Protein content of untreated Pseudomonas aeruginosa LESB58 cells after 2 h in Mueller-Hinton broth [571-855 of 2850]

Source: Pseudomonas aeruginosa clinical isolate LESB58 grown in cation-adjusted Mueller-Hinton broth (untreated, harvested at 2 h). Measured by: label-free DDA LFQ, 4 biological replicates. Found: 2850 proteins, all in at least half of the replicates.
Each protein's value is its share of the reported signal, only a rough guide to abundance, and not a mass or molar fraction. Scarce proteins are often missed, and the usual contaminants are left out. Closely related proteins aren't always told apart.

rank	gene_name	description	amount (%)
571	deaD	ATP-dependent RNA helicase DeaD	0.024
572	oprE	Anaerobically-induced outer membrane porin OprE	0.024
573	ccoO2	Cytochrome c oxidase, cbb3-type, CcoO subunit	0.024
574	selD	Selenide, water dikinase	0.024
575	folC	Dihydrofolate synthase/folylpolyglutamate synthase	0.024
576	crc	Catabolite repression control protein	0.023
577	PA5257	HemY N-terminal domain-containing protein	0.023
578	bcp	thioredoxin-dependent peroxiredoxin	0.023
579	PA3716	WG repeat-containing protein	0.023
580	PA3731	PspA/IM30 family protein	0.023
581	bfmR	BfmR	0.023
582	PA1041	Probable outer membrane protein	0.022
583	pilJ	Protein PilJ	0.022
584	PA3349	Probable chemotaxis protein	0.022
585	putP	Sodium/proline symporter	0.022
586	PA0039	DUF1161 domain-containing protein	0.022
587	fptA	Fe(3+)-pyochelin receptor	0.022
588	PA4461	Lipopolysaccharide export system ATP-binding protein LptB	0.022
589	gpsA	Glycerol-3-phosphate dehydrogenase [NAD(P)+]	0.022
590	cycH	Cytochrome c-type biogenesis protein CycH	0.022
591	PA1830	SCP2 domain-containing protein	0.022
592	PA2630	JmjC domain-containing protein	0.022
593	pchF	Pyochelin synthetase PchF	0.022
594	hupA	DNA-binding protein HU-alpha	0.022
595	PA3614	MBL fold metallo-hydrolase	0.022
596	hcnC	Hydrogen cyanide synthase subunit HcnC	0.022
597	ldcA	Lysine decarboxylase LdcA	0.022
598	PA2867	Probable chemotaxis transducer	0.022
599	PA0856	DUF2059 domain-containing protein	0.022
600	pyrH	Uridylate kinase	0.022
601	bamE	Outer membrane protein assembly factor BamE	0.021
602	prfA	Peptide chain release factor 1	0.021
603	PA0446	CoA transferase	0.021
604	PA0317	D-2-hydroxyglutarate dehydrogenase	0.021
605	aroB	3-dehydroquinate synthase	0.021
606	pcnB	Poly(A) polymerase I	0.021
607	PA5285	Transcriptional regulator SutA RNAP-binding domain-containing protein	0.021
608	def	Peptide deformylase	0.021
609	iscU	Iron-sulfur cluster assembly scaffold protein IscU	0.021
610	PA2973	Probable peptidase	0.021
611	PA4434	Protein tas	0.021
612	purK	N5-carboxyaminoimidazole ribonucleotide synthase	0.021
613	PA3004	S-methyl-5'-thioinosine phosphorylase	0.021
614	cpoB	Cell division coordinator CpoB	0.021
615	PA4974	Probable outer membrane protein	0.021
616	rph	Ribonuclease PH	0.02
617	ftsY	Signal recognition particle receptor FtsY	0.02
618	PA1662	Probable ClpA/B-type protease	0.02
619	metZ	O-succinylhomoserine sulfhydrylase	0.02
620	zapE	Cell division protein ZapE	0.02
621	PA2667	MvaT DNA-binding domain-containing protein	0.02
622	hslV	ATP-dependent protease subunit HslV	0.02
623	PA2483	Luciferase-like monooxygenase	0.02
624	PA1623	Glutathione S-transferase	0.02
625	betB	NAD/NADP-dependent betaine aldehyde dehydrogenase	0.02
626	purU1	Formyltetrahydrofolate deformylase	0.02
627	glk	Glucokinase	0.02
628	msrA	Peptide methionine sulfoxide reductase MsrA	0.02
629	tolR	Tol-Pal system protein TolR	0.02
630	PA0604	Probable binding protein component of ABC transporter	0.02
631	cysB	Transcriptional regulator CysB	0.02
632	hisC2	Histidinol-phosphate aminotransferase 2	0.02
633	PA4430	Cytochrome b	0.019
634	dadA1	D-amino acid dehydrogenase 1	0.019
635	PA3466	Probable ATP-dependent RNA helicase	0.019
636	PA2582	ProQ/FinO domain-containing protein	0.019
637	hscA	Chaperone protein HscA homolog	0.019
638	nusB	Transcription antitermination protein NusB	0.019
639	PA4632	Peptidase M48 domain-containing protein	0.019
640	gbuA	Guanidinobutyrase	0.019
641	PA1222	Membrane-bound lytic murein transglycosylase A	0.019
642	leuB	3-isopropylmalate dehydrogenase	0.019
643	ispB	Octaprenyl diphosphate synthase	0.019
644	mutS	DNA mismatch repair protein MutS	0.019
645	PA3187	Probable ATP-binding component of ABC transporter	0.019
646	pilH	Protein PilH	0.019
647	PA3295	Probable HIT family protein	0.019
648	ohr	Organic hydroperoxide resistance protein	0.019
649	PA5518	Probable potassium efflux transporter	0.019
650	PA0744	3-hydroxyisobutyryl-CoA hydrolase	0.019
651	PA3842	Probable chaperone	0.019
652	PA4388	Uncharacterized protein	0.019
653	prfC	Peptide chain release factor 3	0.019
654	bauC	Malonate-semialdehyde dehydrogenase	0.018
655	phzM	Phenazine-1-carboxylate N-methyltransferase	0.018
656	argF	Ornithine carbamoyltransferase, anabolic	0.018
657	PA0371	Insulinase family protein	0.018
658	PA4465	Nucleotide-binding protein PA4465	0.018
659	liuB	Methylcrotonyl-CoA carboxylase, beta-subunit	0.018
660	exoT	Exoenzyme T	0.018
661	PA0950	Arsenate reductase	0.018
662	hisD	Histidinol dehydrogenase	0.018
663	cheB1	Protein-glutamate methylesterase/protein-glutamine glutaminase 1	0.018
664	PA2765	Dyp-type peroxidase C-terminal domain-containing protein	0.018
665	PA3435	Uncharacterized protein PA3435	0.018
666	folD	Bifunctional protein FolD	0.018
667	PA1324	Carboxypeptidase regulatory-like domain-containing protein	0.018
668	coaC	Coenzyme A biosynthesis bifunctional protein CoaBC	0.018
669	maiA	Maleylacetoacetate isomerase	0.018
670	lpxA	Acyl-[acyl-carrier-protein]--UDP-N-acetylglucosamine O-acyltransferase	0.018
671	mqo1	Probable malate:quinone oxidoreductase 1	0.018
672	argH	Argininosuccinate lyase	0.018
673	liuD	Biotin carboxylase	0.018
674	PA3022	MOSC domain-containing protein	0.018
675	ddlB	D-alanine--D-alanine ligase B	0.018
676	exsD	Transcriptional antiactivator ExsD	0.018
677	moaB2	Molybdenum cofactor biosynthesis protein B	0.018
678	nadE	NH(3)-dependent NAD(+) synthetase	0.018
679	trmB	tRNA (guanine-N(7)-)-methyltransferase	0.018
680	hisG	ATP phosphoribosyltransferase	0.018
681	mexD	Efflux pump membrane transporter	0.018
682	rpiA	Ribose-5-phosphate isomerase A	0.018
683	hisZ	ATP phosphoribosyltransferase regulatory subunit	0.018
684	adhC	S-(hydroxymethyl)glutathione dehydrogenase	0.018
685	fpvA	Ferripyoverdine receptor	0.017
686	glnK	Nitrogen regulatory protein P-II 2	0.017
687	algU	RNA polymerase sigma-H factor	0.017
688	dsbC	Thiol:disulfide interchange protein	0.017
689	PA4453	Toluene tolerance protein	0.017
690	prc	Periplasmic tail-specific protease	0.017
691	ftsK	DNA translocase FtsK	0.017
692	truB	tRNA pseudouridine synthase B	0.017
693	PA3440	SMc04008-like domain-containing protein	0.017
694	apaH	Bis(5'-nucleosyl)-tetraphosphatase, symmetrical	0.017
695	xcpT	Type II secretion system core protein G	0.017
696	prpD	2-methylcitrate dehydratase	0.017
697	ptsP	phosphoenolpyruvate--protein phosphotransferase	0.017
698	dcd	dCTP deaminase	0.017
699	PA3729	Flotillin family protein	0.017
700	PA0938	Chain-length determining protein	0.017
701	tpiA	Triosephosphate isomerase	0.017
702	thiG	Thiazole synthase	0.017
703	psd	Phosphatidylserine decarboxylase proenzyme	0.017
704	PA0848	Thioredoxin peroxidase	0.017
705	pcrV	Type III secretion protein PcrV	0.017
706	PA0946	DUF2066 domain-containing protein	0.017
707	PA4068	Probable epimerase	0.017
708	thiD	hydroxymethylpyrimidine kinase	0.017
709	argA	Amino-acid acetyltransferase	0.016
710	dnaX	DNA polymerase III subunit gamma/tau	0.016
711	nqrC	Na(+)-translocating NADH-quinone reductase subunit C	0.016
712	PA5148	Probable Fe(2+)-trafficking protein	0.016
713	aroC	Chorismate synthase	0.016
714	grx	Glutaredoxin	0.016
715	PA4619	Probable c-type cytochrome	0.016
716	PA2707	AAA+ ATPase domain-containing protein	0.016
717	PA3983	Magnesium and cobalt efflux protein CorC	0.016
718	PA0318	Fumarylacetoacetase-like C-terminal domain-containing protein	0.016
719	PA3804	HTH cro/C1-type domain-containing protein	0.016
720	PA0537	LemA family protein	0.016
721	rmlC	dTDP-4-dehydrorhamnose 3,5-epimerase	0.016
722	pyrB	Aspartate carbamoyltransferase catalytic subunit	0.016
723	pslE	PslE	0.016
724	PA1742	Probable amidotransferase	0.016
725	hemH	Ferrochelatase	0.016
726	pyrE	Orotate phosphoribosyltransferase	0.016
727	pyrC'	Dihydroorotase-like protein	0.016
728	PA5252	Probable ATP-binding protein YheS	0.016
729	murD	UDP-N-acetylmuramoylalanine--D-glutamate ligase	0.016
730	PA5464	Uncharacterized protein	0.016
731	phuR	Heme/hemoglobin uptake outer membrane receptor PhuR	0.016
732	slyD	Peptidyl-prolyl cis-trans isomerase	0.016
733	dxs	1-deoxy-D-xylulose-5-phosphate synthase	0.016
734	PA2823	Uncharacterized protein	0.016
735	amgK	N-acetylmuramate/N-acetylglucosamine kinase	0.016
736	ubiB	Probable protein kinase UbiB	0.016
737	PA4505	ABC-type dipeptide transporter	0.016
738	UPI000188FE9D		0.016
739	lptH	Lipopolysaccharide export system protein LptH	0.015
740	mexC	Resistance-Nodulation-Cell Division (RND) multidrug efflux membrane fusion protein MexC	0.015
741	PA4961	Histidine kinase	0.015
742	PA5225	UPF0149 protein PA5225	0.015
743	pxpA2	5-oxoprolinase subunit A 2	0.015
744	PA0449	HotDog ACOT-type domain-containing protein	0.015
745	hslO	33 kDa chaperonin	0.015
746	PA0937	DUF2058 domain-containing protein	0.015
747	gshB	Glutathione synthetase	0.015
748	tatA	Sec-independent protein translocase protein TatA	0.015
749	PA0372	Probable zinc protease	0.015
750	retS	histidine kinase	0.015
751	PA5507	Isochorismatase-like domain-containing protein	0.015
752	mmsA	Methylmalonate-semialdehyde dehydrogenase [acylating]	0.015
753	UPI000188FFF0		0.015
754	pheA	Bifunctional chorismate mutase/prephenate dehydratase	0.015
755	cysM	Cysteine synthase B	0.015
756	PA4963	ABC-type transport auxiliary lipoprotein component domain-containing protein	0.015
757	rsfS	Ribosomal silencing factor RsfS	0.015
758	PA2854	L,D-TPase catalytic domain-containing protein	0.015
759	PA5505	Probable TonB-dependent receptor	0.015
760	UPI0003D65A88		0.015
761	fimL	Scaffold protein FimL	0.015
762	PA0250	CBS domain-containing protein	0.015
763	PA4454	Mce/MlaD domain-containing protein	0.015
764	hemA	Glutamyl-tRNA reductase	0.015
765	purE	N5-carboxyaminoimidazole ribonucleotide mutase	0.015
766	PA2331	Carboxymuconolactone decarboxylase-like domain-containing protein	0.014
767	pyrR	Bifunctional protein PyrR	0.014
768	PA2798	Probable two-component response regulator	0.014
769	rlmN	Dual-specificity RNA methyltransferase RlmN	0.014
770	pyrC	Dihydroorotase	0.014
771	parE	DNA topoisomerase 4 subunit B	0.014
772	uup	ATP-binding protein Uup	0.014
773	hcp1	Protein hcp1	0.014
774	bioF	8-amino-7-oxononanoate synthase	0.014
775	PA2805	Chromosome partitioning protein ParA	0.014
776	PA3728	AAA family ATPase	0.014
777	PA2828	Glutamate-pyruvate aminotransferase AlaA	0.014
778	nadA	Quinolinate synthase	0.014
779	mnmG	tRNA uridine 5-carboxymethylaminomethyl modification enzyme MnmG	0.014
780	aguA	Agmatine deiminase	0.014
781	era	GTPase Era	0.014
782	trhO	tRNA uridine(34) hydroxylase	0.014
783	spuE	Spermidine-binding periplasmic protein SpuE	0.014
784	PA1828	Probable short-chain dehydrogenase	0.014
785	pyrD	Dihydroorotate dehydrogenase (quinone)	0.014
786	oprB	Porin B	0.014
787	mtnA	Methylthioribose-1-phosphate isomerase	0.014
788	arnB	UDP-4-amino-4-deoxy-L-arabinose--oxoglutarate aminotransferase	0.014
789	PA0943	Dehydrogenase	0.014
790	PA4907	Probable short-chain dehydrogenase	0.014
791	tgt	Queuine tRNA-ribosyltransferase	0.014
792	PA5313	Probable pyridoxal-dependent aminotransferase	0.014
793	minC	Probable septum site-determining protein MinC	0.014
794	PA4645	Probable purine/pyrimidine phosphoribosyl transferase	0.014
795	msbA	ATP-dependent lipid A-core flippase	0.014
796	fmt	Methionyl-tRNA formyltransferase	0.013
797	PA1127	Probable oxidoreductase	0.013
798	lnt	Apolipoprotein N-acyltransferase	0.013
799	PA0508	3-methylmercaptopropionyl-CoA dehydrogenase	0.013
800	PA4633	Probable chemotaxis transducer	0.013
801	xcpQ	Secretin XcpQ	0.013
802	nuoB	NADH-quinone oxidoreductase subunit B	0.013
803	PA1440	YecA family protein	0.013
804	PA2552	3-sulfinopropanoyl-CoA desulfinase	0.013
805	ppk2	GDP-polyphosphate phosphotransferase	0.013
806	astD	N-succinylglutamate 5-semialdehyde dehydrogenase	0.013
807	hemC	Porphobilinogen deaminase	0.013
808	pntB	NAD(P) transhydrogenase subunit beta	0.013
809	tssM1	Type VI secretion system component TssM1	0.013
810	coaD	Phosphopantetheine adenylyltransferase	0.013
811	fliM	Flagellar motor switch protein FliM	0.013
812	aer	Methyl-accepting chemotaxis protein Aer	0.013
813	qor	Quinone oxidoreductase	0.013
814	rlmL	Ribosomal RNA large subunit methyltransferase K/L	0.013
815	speA	Biosynthetic arginine decarboxylase	0.013
816	fliD	B-type flagellar hook-associated protein 2	0.013
817	PA2770	Uncharacterized isomerase PA2770	0.013
818	PA4735	DUF748 domain-containing protein	0.013
819	aspP	ADP-ribose pyrophosphatase	0.013
820	murG	UDP-N-acetylglucosamine--N-acetylmuramyl-(pentapeptide) pyrophosphoryl-undecaprenol N-acetylglucosamine transferase	0.013
821	algB	Alginate biosynthesis transcriptional regulatory protein AlgB	0.013
822	rpe	Ribulose-phosphate 3-epimerase	0.013
823	uvrD	DNA helicase II	0.013
824	PA4474	Metalloprotease TldD	0.013
825	mnmA	tRNA-specific 2-thiouridylase MnmA	0.013
826	pcpS	Enterobactin synthase component D	0.013
827	PA3641	Probable amino acid permease	0.013
828	ppnP	Pyrimidine/purine nucleoside phosphorylase	0.013
829	amn	AMP nucleosidase	0.013
830	PA4558	Peptidyl-prolyl cis-trans isomerase	0.013
831	phhA	Phenylalanine-4-hydroxylase	0.013
832	minE	Cell division topological specificity factor	0.013
833	algR	Positive alginate biosynthesis regulatory protein	0.013
834	roxR	RoxR	0.012
835	tssK1	Type VI secretion system baseplate component TssK1	0.012
836	PA1654	Probable aminotransferase	0.012
837	hcnB	Hydrogen cyanide synthase subunit HcnB	0.012
838	hisA	1-(5-phosphoribosyl)-5-[(5-phosphoribosylamino)methylideneamino] imidazole-4-carboxamide isomerase	0.012
839	hisF1	Imidazole glycerol phosphate synthase subunit hisF1	0.012
840	PA1559	Thioester reductase (TE) domain-containing protein	0.012
841	fimW	Cyclic-di-GMP receptor FimW	0.012
842	liuR	Regulator of liu genes	0.012
843	astB	N-succinylarginine dihydrolase	0.012
844	murE	UDP-N-acetylmuramoyl-L-alanyl-D-glutamate--2,6-diaminopimelate ligase	0.012
845	PA1964	Probable ATP-binding protein YbiT	0.012
846	PA1789	UspA domain-containing protein	0.012
847	liuC	3-methylglutaconyl-CoA hydratase	0.012
848	phzE1	anthranilate synthase	0.012
849	panD	Aspartate 1-decarboxylase	0.012
850	calB	Probable coniferyl aldehyde dehydrogenase	0.012
851	cysNC	Bifunctional enzyme CysN/CysC	0.012
852	fdnH	Formate dehydrogenase iron-sulfur subunit	0.012
853	ccoP2	Cbb3-type cytochrome c oxidase subunit	0.012
854	ibpA	Heat-shock protein IbpA	0.012
855	PA2321	Gluconokinase	0.012